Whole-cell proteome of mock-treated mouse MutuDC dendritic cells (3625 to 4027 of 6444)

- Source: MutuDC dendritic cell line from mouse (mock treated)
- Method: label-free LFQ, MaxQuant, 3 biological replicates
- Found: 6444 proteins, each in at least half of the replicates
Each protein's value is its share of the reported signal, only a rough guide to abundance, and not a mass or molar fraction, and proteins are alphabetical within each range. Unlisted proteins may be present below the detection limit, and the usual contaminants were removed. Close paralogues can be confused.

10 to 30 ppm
gene name,protein id,name
Aagab,Q8R2R3,Alpha- and gamma-adaptin-binding protein p34
Abcc1,O35379,Multidrug resistance-associated protein 1
Abhd14b,Q8VCR7,Putative protein-lysine deacylase ABHD14B
Abt1,Q9QYL7,Activator of basal transcription 1
Acp6,Q8BP40,Lysophosphatidic acid phosphatase type 6
Actr8,Q8R2S9,Actin-related protein 8
Adissp,Q9D1K7,Adipose-secreted signaling protein
Agpat5,Q9D1E8,1-acyl-sn-glycerol-3-phosphate acyltransferase epsilon
Ak6,Q8VCP8,Adenylate kinase isoenzyme 6
Akap1,O08715,"A-kinase anchor protein 1, mitochondrial"
Akna,Q80VW7,Microtubule organization protein AKNA
Alkbh5,Q3TSG4,RNA demethylase ALKBH5
Amfr,Q9R049,E3 ubiquitin-protein ligase AMFR
Anapc7,Q9WVM3,Anaphase-promoting complex subunit 7
Ankmy2,Q3TPE9,Ankyrin repeat and MYND domain-containing protein 2
Anks1a,P59672,Ankyrin repeat and SAM domain-containing protein 1A
Ap1s3,Q7TN05,AP-1 complex subunit sigma-3
Araf,P04627,Serine/threonine-protein kinase A-Raf
Arhgap11a,Q80Y19,Rho GTPase-activating protein 11A
Arhgap31,A6X8Z5,Rho GTPase-activating protein 31
Arih2,Q9Z1K6,E3 ubiquitin-protein ligase ARIH2
Armt1,A6H630,Damage-control phosphatase ARMT1
Arnt,P53762,Aryl hydrocarbon receptor nuclear translocator
Arpin,Q9D0A3,Arpin
Asf1a,Q9CQE6,Histone chaperone ASF1A
Atg2a,Q6P4T0,Autophagy-related protein 2 homolog A
Atp6v0a1,Q9Z1G4,V-type proton ATPase 116 kDa subunit a 1
Atp7a,Q64430,Copper-transporting ATPase 1
Atpaf2,Q91YY4,ATP synthase mitochondrial F1 complex assembly factor 2
Atxn3,Q9CVD2,Ataxin-3
Atxn7l3b,Q3UD01,Ataxin-7-like protein 3B
Aurka,P97477,Aurora kinase A
B3gat3,P58158,Galactosylgalactosylxylosylprotein 3-beta-glucuronosyltransferase 3
Bcas3,Q8CCN5,BCAS3 microtubule associated cell migration factor
Bckdk,O55028,Branched-chain alpha-ketoacid dehydrogenase kinase
Bcl10,Q9Z0H7,B-cell lymphoma/leukemia 10
Bcl7b,Q921K9,B-cell CLL/lymphoma 7 protein family member B
Bcs1l,Q9CZP5,Mitochondrial chaperone BCS1
Bles03,Q8VD62,UPF0696 protein C11orf68 homolog
Brap,Q99MP8,BRCA1-associated protein
Brd3,Q8K2F0,Bromodomain-containing protein 3
Bud23,Q9CY21,18S rRNA (guanine-N(7))-methyltransferase
Camkk1,Q8VBY2,Calcium/calmodulin-dependent protein kinase kinase 1
Carnmt1,Q80UY1,Carnosine N-methyltransferase
Cbll1,Q9JIY2,E3 ubiquitin-protein ligase Hakai
Ccdc97,Q9DBT3,Coiled-coil domain-containing protein 97
Cd38,P56528,ADP-ribosyl cyclase/cyclic ADP-ribose hydrolase 1
Cdc27,A2A6Q5,Cell division cycle protein 27 homolog
Cdk5rap3,Q99LM2,CDK5 regulatory subunit-associated protein 3
Cgas,Q8C6L5,Cyclic GMP-AMP synthase
Chchd6,Q91VN4,MICOS complex subunit Mic25
Chd1l,Q9CXF7,Chromodomain-helicase-DNA-binding protein 1-like
Chek2,Q9Z265,Serine/threonine-protein kinase Chk2
Chid1,Q922Q9,Chitinase domain-containing protein 1
Chkb,O55229,Choline/ethanolamine kinase
Cisd3,B1AR13,"CDGSH iron-sulfur domain-containing protein 3, mitochondrial"
Ckap2l,Q7TS74,Cytoskeleton-associated protein 2-like
Clk3,O35492,Dual specificity protein kinase CLK3
Clpb,Q60649,Mitochondrial disaggregase
Clptm1l,Q8BXA5,Lipid scramblase CLPTM1L
Cnnm3,Q32NY4,Metal transporter CNNM3
Cnot8,Q9D8X5,CCR4-NOT transcription complex subunit 8
Coasy,Q9DBL7,Bifunctional coenzyme A synthase
Cog6,Q8R3I3,Conserved oligomeric Golgi complex subunit 6
Commd4,Q9CQ02,COMM domain-containing protein 4
Cox15,Q8BJ03,Heme A synthase COX15
Cox20,Q9D7J4,"Cytochrome c oxidase assembly protein COX20, mitochondrial"
Cpd,O89001,Carboxypeptidase D
Cpox,P36552,"Oxygen-dependent coproporphyrinogen-III oxidase, mitochondrial"
Cr1l,Q64735,Complement component receptor 1-like protein
Ctu1,Q99J10,Cytoplasmic tRNA 2-thiolation protein 1
Cyria,Q8BHZ0,CYFIP-related Rac1 interactor A
Cystm1,Q8K353,Cysteine-rich and transmembrane domain-containing protein 1
Daglb,Q91WC9,Diacylglycerol lipase-beta
Dapp1,Q9QXT1,Dual adapter for phosphotyrosine and 3-phosphotyrosine and 3-phosphoinositide
Dcaf12,Q8BGZ3,DDB1- and CUL4-associated factor 12
Dcp2,Q9CYC6,m7GpppN-mRNA hydrolase
Dctn5,Q9QZB9,Dynactin subunit 5
Ddrgk1,Q80WW9,DDRGK domain-containing protein 1
Ddx31,Q6NZQ2,ATP-dependent DNA helicase DDX31
Derpc,P0CG14,Decreased expression in renal and prostate cancer protein
Diablo,Q9JIQ3,Diablo IAP-binding mitochondrial protein
Dnaaf2,Q8BPI1,Protein kintoun
Dnajb12,Q9QYI4,DnaJ homolog subfamily B member 12
Dok1,P97465,Docking protein 1
Dpm3,Q9D1Q4,Dolichol-phosphate mannosyltransferase subunit 3
Dsn1,Q9CYC5,Kinetochore-associated protein DSN1 homolog
Dusp12,Q9D0T2,Dual specificity protein phosphatase 12
Dvl2,Q60838,Segment polarity protein dishevelled homolog DVL-2
Dym,Q8CHY3,Dymeclin
Dyrk1a,Q61214,Dual specificity tyrosine-phosphorylation-regulated kinase 1A
E2f4,Q8R0K9,Transcription factor E2F4
Efr3a,Q8BG67,Protein EFR3 homolog A
Eif2ak4,Q9QZ05,eIF-2-alpha kinase GCN2
Eif4ebp1,Q60876,Eukaryotic translation initiation factor 4E-binding protein 1
Eif4ebp2,P70445,Eukaryotic translation initiation factor 4E-binding protein 2
Elf2,Q9JHC9,ETS-related transcription factor Elf-2
Elovl5,Q8BHI7,Very long chain fatty acid elongase 5
Elp3,Q9CZX0,Elongator complex protein 3
Emb,P21995,Embigin
Emsy,Q8BMB0,BRCA2-interacting transcriptional repressor EMSY
Ensa,P60840,Alpha-endosulfine
Entpd1,P55772,Ectonucleoside triphosphate diphosphohydrolase 1
Ercc2,O08811,General transcription and DNA repair factor IIH helicase subunit XPD
Ergic3,Q9CQE7,Endoplasmic reticulum-Golgi intermediate compartment protein 3
Etv3,Q8R4Z4,ETS translocation variant 3
Evi2a,P20934,Protein EVI2A
Exoc6,Q8R313,Exocyst complex component 6
Fam136a,Q9CR98,Protein FAM136A
Fam20b,Q8VCS3,Glycosaminoglycan xylosylkinase
Fam76b,Q80XP8,Protein FAM76B
Fam91a1,Q3UVG3,Protein FAM91A1
Fanca,Q9JL70,Fanconi anemia group A protein homolog
Fanci,Q8K368,Fanconi anemia group I protein homolog
Fbp2,P70695,"Fructose-1,6-bisphosphatase isozyme 2"
Fbxo22,Q78JE5,F-box only protein 22
Fdft1,P53798,Squalene synthase
Fech,P22315,"Ferrochelatase, mitochondrial"
Flad1,Q8R123,FAD synthase
Foxk1,P42128,Forkhead box protein K1
Foxred2,Q3USW5,FAD-dependent oxidoreductase domain-containing protein 2
Fsaf1,Q8CIL4,40S small subunit processome assembly factor 1
Fuca2,Q99KR8,Plasma alpha-L-fucosidase
Fyttd1,Q91Z49,UAP56-interacting factor
Galm,Q8K157,Galactose mutarotase
Gga3,Q8BMI3,ADP-ribosylation factor-binding protein GGA3
Gins1,Q9CZ15,DNA replication complex GINS protein PSF1
Glrx2,Q923X4,"Glutaredoxin-2, mitochondrial"
Glul,P15105,Glutamine synthetase
Gne,Q91WG8,Bifunctional UDP-N-acetylglucosamine 2-epimerase/N-acetylmannosamine kinase
Gnl3l,Q6PGG6,Guanine nucleotide-binding protein-like 3-like protein
Golm1,Q91XA2,Golgi membrane protein 1
Gpat4,Q8K2C8,Glycerol-3-phosphate acyltransferase 4
Grcc10,O35127,Protein C10
Gse1,Q3U3C9,Genetic suppressor element 1
Gss,P51855,Glutathione synthetase
Hacd3,Q8K2C9,Very-long-chain (3R)-3-hydroxyacyl-CoA dehydratase 3
Haus1,Q8BHX1,HAUS augmin-like complex subunit 1
Hdac3,O88895,Histone deacetylase 3
Helz,Q6DFV5,Probable helicase with zinc finger domain
Hgsnat,Q3UDW8,Heparan-alpha-glucosaminide N-acetyltransferase
Hikeshi,Q9DD02,Protein Hikeshi
Hirip3,Q8BLH7,HIRA-interacting protein 3
Hmces,Q8R1M0,Abasic site processing protein HMCES
Hspa13,Q8BM72,Heat shock 70 kDa protein 13
Htra2,Q9JIY5,"Serine protease HTRA2, mitochondrial"
Hycc1,Q6P9N1,Hyccin
Ift22,Q9DAI2,Intraflagellar transport protein 22 homolog
Imp3,Q921Y2,U3 small nucleolar ribonucleoprotein protein IMP3
Imp4,Q8VHZ7,U3 small nucleolar ribonucleoprotein protein IMP4
Inip,Q3TXT3,SOSS complex subunit C
Inpp4a,Q9EPW0,Inositol polyphosphate-4-phosphatase type I A
Irf3,P70671,Interferon regulatory factor 3
Irf9,Q61179,Interferon regulatory factor 9
Isca2,Q9DCB8,"Iron-sulfur cluster assembly 2 homolog, mitochondrial"
Iscu,Q9D7P6,Iron-sulfur cluster assembly enzyme ISCU
Itm2b,O89051,Integral membrane protein 2B
Itprid2,Q922B9,Protein ITPRID2
Jagn1,Q5XKN4,Protein jagunal homolog 1
Kdm2b,Q6P1G2,Lysine-specific demethylase 2B
Kdm6a,O70546,Lysine-specific demethylase 6A
Klc4,Q9DBS5,Kinesin light chain 4
Kmt2b,O08550,Histone-lysine N-methyltransferase 2B
Knstrn,Q9D9Z1,Small kinetochore-associated protein
Kri1,Q8VDQ9,Protein KRI1 homolog
Leng8,Q8CBY3,Leukocyte receptor cluster member 8 homolog
Lrrc1,Q80VQ1,Leucine-rich repeat-containing protein 1
Lrrk2,Q5S006,Leucine-rich repeat serine/threonine-protein kinase 2
Lsr,Q99KG5,Lipolysis-stimulated lipoprotein receptor
Macir,Q8VEB3,Macrophage immunometabolism regulator
Man1a2,P39098,"Mannosyl-oligosaccharide 1,2-alpha-mannosidase IB"
Map1lc3b,Q9CQV6,Microtubule-associated protein 1 light chain 3 beta
Map2k7,Q8CE90,Dual specificity mitogen-activated protein kinase kinase 7
Map3k4,O08648,Mitogen-activated protein kinase kinase kinase 4
Map3k7,Q62073,Mitogen-activated protein kinase kinase kinase 7
Marchf5,Q3KNM2,E3 ubiquitin-protein ligase MARCHF5
Mcfd2,Q8K5B2,Multiple coagulation factor deficiency protein 2 homolog
Mcm10,Q0VBD2,Protein MCM10 homolog
Mcm3ap,Q9WUU9,Germinal-center associated nuclear protein
Mcu,Q3UMR5,"Calcium uniporter protein, mitochondrial"
Mdp1,Q9D967,Magnesium-dependent phosphatase 1
Med25,Q8VCB2,Mediator of RNA polymerase II transcription subunit 25
Med4,Q9CQA5,Mediator of RNA polymerase II transcription subunit 4
Med8,Q9D7W5,Mediator of RNA polymerase II transcription subunit 8
Mettl1,Q9Z120,tRNA (guanine-N(7)-)-methyltransferase
Mov10,P23249,Putative helicase MOV-10
Mpc2,Q9D023,Mitochondrial pyruvate carrier 2
Mphosph8,Q3TYA6,M-phase phosphoprotein 8
Mrpl16,Q99N93,Large ribosomal subunit protein uL16m
Mrpl20,Q9CQL4,Large ribosomal subunit protein bL20m
Mrpl24,Q9CQ06,Large ribosomal subunit protein uL24m
Mrpl27,Q99N92,Large ribosomal subunit protein bL27m
Mrpl38,Q8K2M0,Large ribosomal subunit protein mL38
Mrpl44,Q9CY73,Large ribosomal subunit protein mL44
Mrpl49,Q9CQ40,Large ribosomal subunit protein mL49
Mrpl53,Q9D1H8,Large ribosomal subunit protein mL53
Mrpl58,Q8R035,Large ribosomal subunit protein mL62
Mrps12,O35680,Small ribosomal subunit protein uS12m
Mrps15,Q9DC71,Small ribosomal subunit protein uS15m
Mrps25,Q9D125,Small ribosomal subunit protein mS25
Mrps6,P58064,Small ribosomal subunit protein bS6m
Mrtfb,P59759,Myocardin-related transcription factor B
Msrb3,Q8BU85,"Methionine-R-sulfoxide reductase B3, mitochondrial"
Mtch1,Q791T5,Mitochondrial carrier homolog 1
Mtf2,Q02395,Metal-response element-binding transcription factor 2
Mtmr1,Q9Z2C4,Phosphatidylinositol-3-phosphate phosphatase MTMR1
Mtnd1,P03888,NADH-ubiquinone oxidoreductase chain 1
Mvb12a,Q78HU3,Multivesicular body subunit 12A
Mvk,Q9R008,Mevalonate kinase
Myd88,P22366,Myeloid differentiation primary response protein MyD88
Mylk,Q6PDN3,"Myosin light chain kinase, smooth muscle"
Myo9a,Q8C170,Unconventional myosin-IXa
N4bp1,Q6A037,NEDD4-binding protein 1
Nab1,Q61122,NGFI-A-binding protein 1
Nanp,Q9CPT3,N-acylneuraminate-9-phosphatase
Nck2,O55033,Cytoplasmic protein NCK2
Ndufa11,Q9D8B4,NADH dehydrogenase [ubiquinone] 1 alpha subcomplex subunit 11
Ndufb6,Q3UIU2,NADH dehydrogenase [ubiquinone] 1 beta subcomplex subunit 6
Ndufv3,Q8BK30,"NADH dehydrogenase [ubiquinone] flavoprotein 3, mitochondrial"
Nedd1,P33215,Protein NEDD1
Nedd4l,Q8CFI0,E3 ubiquitin-protein ligase NEDD4-like
Nfrkb,Q6PIJ4,Nuclear factor related to kappa-B-binding protein
Nfya,P23708,Nuclear transcription factor Y subunit alpha
Nfyb,P63139,Nuclear transcription factor Y subunit beta
Nol10,Q5RJG1,Nucleolar protein 10
Nom1,Q3UFM5,Nucleolar MIF4G domain-containing protein 1
Nras,P08556,GTPase NRas
Nsun5,Q8K4F6,28S rRNA (cytosine-C(5))-methyltransferase
Ntan1,Q64311,Protein N-terminal asparagine amidohydrolase
Nubpl,Q9CWD8,Iron-sulfur cluster transfer protein NUBPL
Nuf2,Q99P69,Kinetochore protein Nuf2
Numb,Q9QZS3,Protein numb homolog
Ociad1,Q9CRD0,OCIA domain-containing protein 1
Optn,Q8K3K8,Optineurin
Osbpl11,Q8CI95,Oxysterol-binding protein-related protein 11
Osbpl8,B9EJ86,Oxysterol-binding protein-related protein 8
Otud7b,B2RUR8,OTU domain-containing protein 7B
Pacc1,Q9D771,Proton-activated chloride channel
Parg,O88622,Poly(ADP-ribose) glycohydrolase
Parp12,Q8BZ20,Protein mono-ADP-ribosyltransferase PARP12
Parp2,O88554,Poly [ADP-ribose] polymerase 2
Pcyox1l,Q8C7K6,Prenylcysteine oxidase 1-like
Pdcd2,P46718,Programmed cell death protein 2
Pdk3,Q922H2,"[Pyruvate dehydrogenase (acetyl-transferring)] kinase isozyme 3, mitochondrial"
Pdzd8,B9EJ80,PDZ domain-containing protein 8
Pgm3,Q9CYR6,Phosphoacetylglucosamine mutase
Phactr4,Q501J7,Phosphatase and actin regulator 4
Phf14,Q9D4H9,PHD finger protein 14
Pik3r2,O08908,Phosphatidylinositol 3-kinase regulatory subunit beta
Pik3r6,Q3U6Q4,Phosphoinositide 3-kinase regulatory subunit 6
Plekha7,Q3UIL6,Pleckstrin homology domain-containing family A member 7
Pofut1,Q91ZW2,GDP-fucose protein O-fucosyltransferase 1
Pofut2,Q8VHI3,GDP-fucose protein O-fucosyltransferase 2
Poldip2,Q91VA6,Polymerase delta-interacting protein 2
Pole2,O54956,DNA polymerase epsilon subunit 2
Polr1g,Q76KJ5,DNA-directed RNA polymerase I subunit RPA34
Pomp,Q9CQT5,Proteasome maturation protein
Ppp2cb,P62715,Serine/threonine-protein phosphatase 2A catalytic subunit beta isoform
Ppp4r3b,Q922R5,Serine/threonine-protein phosphatase 4 regulatory subunit 3B
Prkacb,P68181,cAMP-dependent protein kinase catalytic subunit beta
Prkci,Q62074,Protein kinase C iota type
Psd4,Q8BLR5,PH and SEC7 domain-containing protein 4
Psmd10,Q9Z2X2,26S proteasome non-ATPase regulatory subunit 10
Ptcd2,Q8R3K3,"Pentatricopeptide repeat-containing protein 2, mitochondrial"
Pten,O08586,"Phosphatidylinositol 3,4,5-trisphosphate 3-phosphatase and dual-specificity protein phosphatase PTEN"
Ptges2,Q8BWM0,Prostaglandin E synthase 2
Ptgr2,Q8VDQ1,Prostaglandin reductase 2
Ptprd,Q64487,Receptor-type tyrosine-protein phosphatase delta
Q80X32,Q80X32,UPF0461 protein C5orf24 homolog
Q9CWU4,Q9CWU4,UPF0690 protein C1orf52 homolog
Qpct,Q9CYK2,Glutaminyl-peptide cyclotransferase
Rab19,P35294,Ras-related protein Rab-19
Rab39a,Q8BHD0,Ras-related protein Rab-39A
Rab3d,P35276,Ras-related protein Rab-3D
Rabgap1l,A6H6A9,Rab GTPase-activating protein 1-like
Rad51,Q08297,DNA repair protein RAD51 homolog 1
Ralgapa1,Q6GYP7,Ral GTPase-activating protein subunit alpha-1
Rars2,Q3U186,"Probable arginine--tRNA ligase, mitochondrial"
Rasgrp4,Q8BTM9,RAS guanyl-releasing protein 4
Rb1,P13405,Retinoblastoma-associated protein
Rbks,Q8R1Q9,Ribokinase
Rbm12b2,Q66JV4,RNA-binding protein 12B-B
Retreg3,Q9CQV4,Reticulophagy regulator 3
Rexo4,Q6PAQ4,RNA exonuclease 4
Ring1,O35730,E3 ubiquitin-protein ligase RING1
Ripor1,Q68FE6,Rho family-interacting cell polarization regulator 1
Rngtt,O55236,mRNA-capping enzyme
Rpl22l1,Q9D7S7,Ribosomal protein eL22-like 1
Rprd1a,Q8VDS4,Regulation of nuclear pre-mRNA domain-containing protein 1A
Rps6kb1,Q8BSK8,Ribosomal protein S6 kinase beta-1
Rras,P10833,Ras-related protein R-Ras
Rsrc1,Q9DBU6,Serine/Arginine-related protein 53
Rsrc2,A2RTL5,Arginine/serine-rich coiled-coil protein 2
Runx1,Q03347,Runt-related transcription factor 1
Sap30bp,Q02614,SAP30-binding protein
Scarb1,Q61009,Scavenger receptor class B member 1
Scd2,P13011,Stearoyl-CoA desaturase 2
Scfd2,Q8BTY8,Sec1 family domain-containing protein 2
Scrn2,Q8VCA8,Secernin-2
Sde2,Q8K1J5,Splicing regulator SDE2
Sec24a,Q3U2P1,Protein transport protein Sec24A
Selenoo,Q9DBC0,"Protein adenylyltransferase SelO, mitochondrial"
Selenos,Q9BCZ4,Selenoprotein S
Senp3,Q9EP97,Sentrin-specific protease 3
Senp6,Q6P7W0,Sentrin-specific protease 6
Senp7,Q8BUH8,Sentrin-specific protease 7
Septin3,Q9Z1S5,Neuronal-specific septin-3
Serhl,Q9EPB5,Serine hydrolase-like protein
Sh3bp4,Q921I6,SH3 domain-binding protein 4
Shmt1,P50431,"Serine hydroxymethyltransferase, cytosolic"
Sil1,Q9EPK6,Nucleotide exchange factor SIL1
Sirt1,Q923E4,NAD-dependent protein deacetylase sirtuin-1
Slc12a4,Q9JIS8,Solute carrier family 12 member 4
Slc16a3,P57787,Monocarboxylate transporter 4
Slc25a13,Q9QXX4,"Electrogenic aspartate/glutamate antiporter SLC25A13, mitochondrial"
Slc30a1,Q60738,Proton-coupled zinc antiporter SLC30A1
Slc30a7,Q9JKN1,Zinc transporter 7
Slc33a1,Q99J27,Acetyl-coenzyme A transporter 1
Slc35b2,Q91ZN5,Adenosine 3'-phospho 5'-phosphosulfate transporter 1
Slc38a2,Q8CFE6,Sodium-coupled neutral amino acid symporter 2
Slc4a2,P13808,Anion exchange protein 2
Slmap,Q3URD3,Sarcolemmal membrane-associated protein
Slx9,P58468,Ribosome biogenesis protein SLX9 homolog
Smarca2,Q6DIC0,SWI/SNF-related matrix-associated actin-dependent regulator of chromatin subfamily A member 2
Smg8,Q8VE18,Nonsense-mediated mRNA decay factor SMG8
Smn1,P97801,Survival motor neuron protein
Smpdl3b,P58242,Acid sphingomyelinase-like phosphodiesterase 3b
Snapin,Q9Z266,SNARE-associated protein Snapin
Snip1,Q8BIZ6,Smad nuclear-interacting protein 1
Snrnp27,Q8K194,U4/U6.U5 small nuclear ribonucleoprotein 27 kDa protein
Sord,Q64442,Sorbitol dehydrogenase
Sp3,O70494,Transcription factor Sp3
Specc1l,Q2KN98,Cytospin-A
Spg11,Q3UHA3,Spatacsin
Srek1,Q8BZX4,Splicing regulatory glutamine/lysine-rich protein 1
St8sia4,Q64692,"CMP-N-acetylneuraminate-poly-alpha-2,8-sialyltransferase"
Stambp,Q9CQ26,STAM-binding protein
Stard3nl,Q9DCI3,STARD3 N-terminal-like protein
Stard5,Q9EPQ7,StAR-related lipid transfer protein 5
Stat5b,P42232,Signal transducer and activator of transcription 5B
Stau1,Q9Z108,Double-stranded RNA-binding protein Staufen homolog 1
Stim1,P70302,Stromal interaction molecule 1
Stn1,Q8K2X3,CST complex subunit STN1
Strbp,Q91WM1,Spermatid perinuclear RNA-binding protein
Stx2,Q00262,Syntaxin-2
Tab2,Q99K90,TGF-beta-activated kinase 1 and MAP3K7-binding protein 2
Tada1,Q99LM9,Transcriptional adapter 1
Taf10,Q8K0H5,Transcription initiation factor TFIID subunit 10
Tapbpl,Q8VD31,Tapasin-related protein
Tasor,Q69ZR9,Protein TASOR
Tasor2,Q5DTT3,Protein TASOR 2
Tbc1d13,Q8R3D1,TBC1 domain family member 13
Telo2,Q9DC40,Telomere length regulation protein TEL2 homolog
Tex30,Q3TUU5,Testis-expressed protein 30
Tfeb,Q9R210,Transcription factor EB
Tgfbi,P82198,Transforming growth factor-beta-induced protein ig-h3
Tia1,P52912,Cytotoxic granule associated RNA binding protein TIA1
Tiam1,Q60610,Rho guanine nucleotide exchange factor TIAM1
Timm23,Q9WTQ8,Mitochondrial import inner membrane translocase subunit Tim23
Tipin,Q91WA1,TIMELESS-interacting protein
Tle4,Q62441,Transducin-like enhancer protein 4
Tm6sf1,P58749,Transmembrane 6 superfamily member 1
Tma16,Q9CR02,Translation machinery-associated protein 16
Tmem11,Q8BK08,"Transmembrane protein 11, mitochondrial"
Tmem115,Q9WUH1,Transmembrane protein 115
Tmem131,O70472,Transmembrane protein 131
Tmem209,Q8BRG8,Transmembrane protein 209
Top3b,Q9Z321,DNA topoisomerase 3-beta-1
Tp53rkb,Q99PW4,EKC/KEOPS complex subunit Tp53rkb
Trappc1,Q5NCF2,Trafficking protein particle complex subunit 1
Trappc5,Q9CQA1,Trafficking protein particle complex subunit 5
Trmt10a,Q8C1Z8,tRNA methyltransferase 10 homolog A
Tsc22d4,Q9EQN3,TSC22 domain family protein 4
Ttc5,Q99LG4,Tetratricopeptide repeat protein 5
Ttf2,Q5NC05,Transcription termination factor 2
Ttn,A2ASS6,Titin
Ubac1,Q8VDI7,Ubiquitin-associated domain-containing protein 1
Ube2g1,P62254,Ubiquitin-conjugating enzyme E2 G1
Ubr3,Q5U430,E3 ubiquitin-protein ligase UBR3
Urod,P70697,Uroporphyrinogen decarboxylase
Usp3,Q91W36,Ubiquitin carboxyl-terminal hydrolase 3
Uvrag,Q8K245,UV radiation resistance-associated protein
Uxs1,Q91XL3,UDP-glucuronic acid decarboxylase 1
Vamp4,O70480,Vesicle-associated membrane protein 4
Vps33b,P59016,Vacuolar protein sorting-associated protein 33B
Vps37a,Q8CHS8,Vacuolar protein sorting-associated protein 37A
Vps37c,Q8R105,Vacuolar protein sorting-associated protein 37C
Vps72,Q62481,Vacuolar protein sorting-associated protein 72 homolog
Vrk3,Q8K3G5,Serine/threonine-protein kinase VRK3
Wbp2,P97765,WW domain-binding protein 2
Wdr41,Q3UDP0,WD repeat-containing protein 41
Yif1b,Q9CX30,Protein YIF1B
Yipf3,Q3UDR8,Protein YIPF3
Yju2,Q9D6J3,Splicing factor YJU2
Zbtb8os,Q505B7,Protein archease
Zfand2b,Q91X58,AN1-type zinc finger protein 2B
Zfand6,Q9DCH6,AN1-type zinc finger protein 6
Zfp91,Q62511,E3 ubiquitin-protein ligase ZFP91
Zfyve26,Q5DU37,Zinc finger FYVE domain-containing protein 26
Zmat2,Q9CPW7,Zinc finger matrin-type protein 2
Zmym2,Q9CU65,Zinc finger MYM-type protein 2
Znf318,Q99PP2,Zinc finger protein 318
Znhit6,Q3UFB2,Box C/D snoRNA protein 1